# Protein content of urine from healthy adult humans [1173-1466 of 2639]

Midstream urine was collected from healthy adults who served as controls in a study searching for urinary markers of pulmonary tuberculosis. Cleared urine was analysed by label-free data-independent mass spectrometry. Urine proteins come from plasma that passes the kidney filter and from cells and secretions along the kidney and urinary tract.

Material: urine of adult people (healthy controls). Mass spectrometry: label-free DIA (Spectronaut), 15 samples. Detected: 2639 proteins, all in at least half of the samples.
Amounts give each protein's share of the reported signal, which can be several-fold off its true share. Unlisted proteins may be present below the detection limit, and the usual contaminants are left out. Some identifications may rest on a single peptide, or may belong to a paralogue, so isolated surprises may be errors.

TMEM25  46 ppm
FMOD  45 ppm
A0A5C2GJ56 – IG c891_light_IGKV3-20_IGKJ5  45 ppm
A0A5C2GY62 – IG c1843_light_IGLV1-51_IGLJ3  45 ppm
A0A5C2FXC1 – IGL c830_light_IGLV3-9_IGLJ2  45 ppm
A0A5C2FT21 – IGL c650_light_IGKV3-15_IGKJ1  45 ppm
A0A5C2FT60 – IGL c128_light_IGKV1-9_IGKJ4  45 ppm
COL2A1  45 ppm
BDH2  45 ppm
KRT8  45 ppm
A0A5C2GWJ5 – IG c30_light_IGKV3-20_IGKJ2  45 ppm
A0A5C2GF53 – IGL c9_light_IGLV2-11_IGLJ1  45 ppm
B3GNT2  45 ppm
PLOD3  45 ppm
GRHPR  45 ppm
EPDR1  44 ppm
A0A5C2GJC9 – IGH + IGL c107_light_IGKV2-30_IGKJ3  44 ppm
DDR1  44 ppm
BASP1  44 ppm
EPHB3  44 ppm
A0A5C2GVB3 – IG c1431_light_IGKV3-20_IGKJ4  44 ppm
SCNN1G  44 ppm
ITFG1  44 ppm
FAM234A  44 ppm
A0A5C2G6J8 – IGL c3287_light_IGKV3-20_IGKJ3  44 ppm
CRYZ  44 ppm
CKB  44 ppm
ARF3/ARF1  44 ppm
SCUBE2  44 ppm
GUCA2B  44 ppm
ACE2  44 ppm
LDHA  44 ppm
F12  44 ppm
A0A5C2GJB6 – IGH + IGL c97_light_IGKV1D-39_IGKJ1  43 ppm
TTN  43 ppm
S1PR5  43 ppm
A0A5C2FY46 – IGL c1564_light_IGKV4-1_IGKJ4  43 ppm
A0A5C2FWW2 – IGL c1521_light_IGKV1-39_IGKJ1  43 ppm
LTBR  43 ppm
A0A5C2G571 – IGL c4094_light_IGLV1-51_IGLJ2  43 ppm
MSN  43 ppm
SPPL2A  43 ppm
CD177  43 ppm
A0A5C2GQ86 – IG c109_heavy_IGHV4-34_IGHD2-21_IGHJ4  43 ppm
TRHDE  43 ppm
S6BAR0 – IgG L chain  42 ppm
PGM1  42 ppm
NSG1  42 ppm
IgH  42 ppm
PSME1  42 ppm
A0A5C2GXM0 – IG c388_light_IGKV4-1_IGKJ3  42 ppm
CRYL1  42 ppm
RNH1  42 ppm
NCAM2  42 ppm
SYDE2  42 ppm
OGFOD3  42 ppm
LAMP3  42 ppm
A0A5C2GL48 – IG c422_light_IGKV3-15_IGKJ4  41 ppm
A0A5C2G7D4 – IGL c338_light_IGLV3-25_IGLJ1  41 ppm
FGFBP2  41 ppm
STOM  41 ppm
CD276  41 ppm
A0A5C2FYB1 – IGL c1156_light_IGKV3-20_IGKJ2  41 ppm
THBS4  41 ppm
HSP90AB1  41 ppm
DCXR  41 ppm
A0A5C2FVG1 – IGL c889_light_IGKV2D-28_IGKJ2  41 ppm
A0A5C2G750 – IGL c228_light_IGLV2-11_IGLJ3  41 ppm
GPR37L1  41 ppm
SELE  40 ppm
CDH19  40 ppm
A0A5C2GM37 – IG c1221_light_IGKV3-20_IGKJ2  40 ppm
A0A5C2GJX1 – IG c1319_light_IGLV2-14_IGLJ3  40 ppm
CFD  40 ppm
CRB2  40 ppm
SHMT1  40 ppm
A0A5C2G8L5 – IGL c156_light_IGLV2-23_IGLJ2  40 ppm
MRC2  40 ppm
ADM  39 ppm
MYL3  39 ppm
MPO  39 ppm
RAF1  39 ppm
MVB12A  38 ppm
A0A5C2FW52 – IGL c1159_light_IGKV2D-29_IGKJ1  38 ppm
LFNG  38 ppm
A2IPI6 – HRV Fab 027-VL  38 ppm
GCHFR  38 ppm
IGFALS  38 ppm
CLEC14A  38 ppm
OSTN  38 ppm
A0A5C2G2D6 – IGL c2740_light_IGKV1-39_IGKJ5  38 ppm
ALDH1A3  38 ppm
IL4R  38 ppm
EFNA5  38 ppm
PRKCSH  38 ppm
A0A5C2G424 – IGL c2700_light_IGKV1-5_IGKJ1  38 ppm
HEBP2  38 ppm
A0A5C2FUE5 – IGL c601_light_IGLV2-14_IGLJ3  38 ppm
A0A7T0PYQ4 – Immunglobulin heavy chain variable region  38 ppm
MARCKSL1  38 ppm
A0A5C2GL75 – IG c322_light_IGKV3-20_IGKJ1  37 ppm
RAC2  37 ppm
MMP7  37 ppm
A0A5C2G0A4 – IGL c1970_light_IGKV3-20_IGKJ2  37 ppm
FGFR4  37 ppm
A0A5C2G5S3 – IGL c3786_light_IGLV1-44_IGLJ1  37 ppm
RAB11B  37 ppm
GIP  37 ppm
A0A5C2FXS5 – IGL c1682_light_IGKV1-12_IGKJ1  37 ppm
A0A5C2GT13 – IG c655_light_IGKV1D-13_IGKJ5  37 ppm
A0A5C2GAC5 – IGH + IGL c72_heavy_IGHV3-23_IGHD5-24_IGHJ5  37 ppm
RNF167  37 ppm
SDK1  37 ppm
A0A5C2GA71 – IGL c292_light_IGKV1D-39_IGKJ2  37 ppm
MENT  37 ppm
NCKAP1L  37 ppm
GLOD4  37 ppm
A0A5C2GCU8 – IGH + IGL c568_heavy_IGHV3-23_IGHD2-21_IGHJ3  36 ppm
COL28A1  36 ppm
CHMP2A  36 ppm
RAF2  36 ppm
SLC44A4  36 ppm
A0A5C2FYJ7 – IGL c2041_light_IGLV2-14_IGLJ1  36 ppm
A0A5C2H0S8 – IG c1548_light_IGKV1-9_IGKJ4  36 ppm
CFHR2  36 ppm
S100A2  36 ppm
TUBA1B  36 ppm
LRRC25  36 ppm
KIF21B  36 ppm
SLC2A5  36 ppm
RPLP2  36 ppm
IPO8  36 ppm
PRSS23  36 ppm
NME1-NME2  35 ppm
PVALB  35 ppm
A0A5C2GB45 – IGH + IGL c305_light_IGKV2-28_IGKJ1  35 ppm
A0A5C2G801 – IGL c3877_light_IGKV1-12_IGKJ5  35 ppm
A0A5C2G834 – IGL c180_light_IGLV2-18_IGLJ1  35 ppm
COL17A1  35 ppm
GGT5  35 ppm
A0A7S5BZS9 – IGH c1341_heavy_IGHV3-7_IGHD2-21_IGHJ5  35 ppm
A0A5C2GT12 – IG c1844_heavy_IGHV3-23_IGHD3-22_IGHJ2  35 ppm
CALR  35 ppm
A0A7S5C0F4 – IGH c844_heavy_IGHV5-51_IGHD3-22_IGHJ4  35 ppm
A0A109PW33 – MS-C1 light chain variable region  35 ppm
A0A5C2FX45 – IGL c1539_light_IGKV3-15_IGKJ1  35 ppm
UPK2  35 ppm
HYOU1  35 ppm
CREG1  35 ppm
ADGRL1  35 ppm
CLIC1  35 ppm
CLEC5A  35 ppm
HSPD1  35 ppm
IL1R2  34 ppm
FZD8  34 ppm
A0A5C2FUU0 – IGL c771_light_IGKV2D-28_IGKJ5  34 ppm
A0A5C2GSY8 – IG c1274_light_IGLV2-14_IGLJ1  34 ppm
PTK7  34 ppm
IGLV5-45  34 ppm
ANXA6  34 ppm
ABCB4  34 ppm
YWHAB  34 ppm
CBR1  34 ppm
PEBP4  34 ppm
TSPAN3  34 ppm
A0A5C2GKQ6 – IG c85_heavy_IGHV3-9_IGHD6-19_IGHJ6  34 ppm
A0A5C2GIB2 – IG c855_light_IGKV2-30_IGKJ1  34 ppm
BBOX1  34 ppm
A0A5C2GCN9 – IGH + IGL c448_light_IGKV3-20_IGKJ5  34 ppm
TSG101  33 ppm
ABI3BP  33 ppm
GSTM3  33 ppm
SLIT1  33 ppm
CHMP4B  33 ppm
HPN  33 ppm
TMPRSS2  33 ppm
GPD1  33 ppm
A0A5C2GXB0 – IG c1593_light_IGKV4-1_IGKJ2  33 ppm
FCN1  33 ppm
A0A5C2GU74 – IG c303_light_IGKV2-30_IGKJ4  33 ppm
ASRGL1  33 ppm
MAN2A1  33 ppm
A0A5C2GH77 – IG c1282_light_IGKV1-5_IGKJ2  33 ppm
A0A5C2GMZ6 – IG c838_light_IGKV3-15_IGKJ4  33 ppm
PPT2  33 ppm
A0A5C2FVW3 – IGL c1151_light_IGKV3-15_IGKJ4  33 ppm
CA1  32 ppm
PLSCR1  32 ppm
KCTD19  32 ppm
CRELD1  32 ppm
TACSTD2  32 ppm
RPLP1  32 ppm
A0A5C2GB00 – IGH + IGL c372_light_IGKV4-1_IGKJ1  32 ppm
A0A5C2GRG5 – IG c376_light_IGLV3-21_IGLJ2  32 ppm
A0A5C2FT85 – IGL c29_light_IGKV3D-15_IGKJ2  32 ppm
SEL1L  32 ppm
SELL  32 ppm
TIMP1  32 ppm
A0A5C2GW09 – IG c1641_light_IGKV1-6_IGKJ4  32 ppm
A0A5C2H016 – IG c336_light_IGLV3-1_IGLJ2  31 ppm
APOC1  31 ppm
A0A5C2FYA7 – IGL c1220_light_IGLV3-10_IGLJ3  31 ppm
A0A5C2GWY9 – IG c1332_light_IGKV3-20_IGKJ4  31 ppm
A0A5C2G7E1 – IGL c348_light_IGKV3-15_IGKJ1  31 ppm
TTLL12  31 ppm
A0A5C2G028 – IGL c897_light_IGKV1-5_IGKJ1  31 ppm
ATP6V0C  31 ppm
CAPZA2  31 ppm
LCP1  31 ppm
FGFR2  31 ppm
A0A7S5C0K1 – IGH c1988_heavy_IGHV3-7_IGHD2-15_IGHJ4  31 ppm
A0A5C2GCP3 – IGH + IGL c363_light_IGKV3-20_IGKJ1  31 ppm
RHOA  31 ppm
A0A5C2G553 – IGL c3556_light_IGKV1D-39_IGKJ1  31 ppm
A0A5C2FTS4 – IGL c378_light_IGKV3-20_IGKJ5  31 ppm
FURIN  31 ppm
ZNF860  30 ppm
AIF1L  30 ppm
TSG101  30 ppm
HLA-A  30 ppm
APLP1  30 ppm
LRRN4  30 ppm
A0A5C2GKN1 – IG c280_light_IGKV3-20_IGKJ2  30 ppm
A0A5C2FUE7 – IGL c618_light_IGKV3-20_IGKJ1  30 ppm
GLO1  30 ppm
THBS1  30 ppm
GPNMB  30 ppm
A0A5C2G7L5 – IGL c448_light_IGLV3-21_IGLJ3  30 ppm
A0A5C2G3F8 – IGL c1967_light_IGLV1-40_IGLJ3  30 ppm
DKK3  30 ppm
LTBP4  30 ppm
CANT1  30 ppm
A0A5C2GUB1 – IG c897_light_IGKV4-1_IGKJ2  30 ppm
VSIG2  30 ppm
ECM1  29 ppm
HSPE1  29 ppm
TUBB4B  29 ppm
A0A5C2GE75 – IG c662_heavy_IGHV3-23_IGHD1-26_IGHJ4  29 ppm
HTRA3  29 ppm
SCARB2  29 ppm
A0A5C2G0C7 – IGL c2435_light_IGKV3-20_IGKJ1  29 ppm
COL5A3  29 ppm
A0A5C2G8T1 – IGL c236_light_IGLV2-23_IGLJ3  29 ppm
COX16  29 ppm
A0A5C2G8E5 – IGL c3905_light_IGLV1-44_IGLJ3  29 ppm
A0A5C2GGG9 – IG c256_heavy_IGHV3-33_IGHD3-9_IGHJ6  29 ppm
VPS4B  29 ppm
ADRM1  29 ppm
SUMO3/SUMO2/SUMO4  29 ppm
FAT4  29 ppm
ADH5  29 ppm
A0A5C2FWZ7 – IGL c1194_light_IGKV3-11_IGKJ4  29 ppm
UBE2V1  28 ppm
A2M  28 ppm
B2R8I2 – cDNA, FLJ93914, highly similar to Homo sapiens histidine-rich glycoprotein (HRG), mRNA  28 ppm
HLA-B  28 ppm
A8K0B6 – ceramidase  28 ppm
A0A7T0LNA6 – Immunglobulin heavy chain variable region  28 ppm
A0A5C2G9L8 – IGL c3123_light_IGLV3-1_IGLJ1  28 ppm
CTSF  28 ppm
A0A5C2GIX9 – IG c1267_light_IGLV2-14_IGLJ1  28 ppm
FGFR3  28 ppm
CEACAM6  28 ppm
VIM  28 ppm
A0A5C2G127 – IGL c33_light_IGKV2-30_IGKJ1  28 ppm
A0A5C2G1A1 – IGL c2929_light_IGLV1-51_IGLJ2  28 ppm
A0A5C2GTK4 – IG c804_light_IGKV3-15_IGKJ3  28 ppm
A0A5C2GGT1 – IGH + IGL c391_light_IGKV4-1_IGKJ1  28 ppm
A0A5C2G4U1 – IGL c2537_light_IGKV3-11_IGKJ4  28 ppm
AOC1  28 ppm
A0A5C2G829 – IGL c527_light_IGKV1-16_IGKJ4  28 ppm
TAGLN2  28 ppm
CACNA2D2  28 ppm
SEMA5A  28 ppm
PLEC  27 ppm
TYRO3  27 ppm
TXNDC17  27 ppm
A0A5C2GVG1 – IG c1554_light_IGKV3-11_IGKJ5  27 ppm
PCDH9  27 ppm
SELENOF  27 ppm
PKD1  27 ppm
CLEC7A  27 ppm
CRYM  27 ppm
A0A5C2GVF4 – IG c783_light_IGKV4-1_IGKJ1  27 ppm
HSPG2  27 ppm
ANXA3  27 ppm
A0A6B9UER1 – LAIR1  27 ppm
IGLV4-60  27 ppm
MYL6  27 ppm
ARSB  27 ppm
S100A4  27 ppm
A0A5C2GP91 – IG c1205_heavy_IGHV4-39_IGHD6-19_IGHJ4  27 ppm
A0A5C2GT99 – IG c577_light_IGKV3-11_IGKJ4  27 ppm
NRXN2  26 ppm